Mytilus galloprovincialis MGAL_10B019699 Isoleucine--tRNA ligase, cytoplasmic [A0A8B6DZ60]

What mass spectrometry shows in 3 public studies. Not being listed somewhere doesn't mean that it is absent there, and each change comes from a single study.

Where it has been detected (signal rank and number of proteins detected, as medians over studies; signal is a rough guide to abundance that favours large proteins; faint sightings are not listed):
oocytes — no. 130 of 2700 (1 study)
gill — no. 400 of 3600 (1 study)
hemocytes — no. 700 of 1100 (1 study)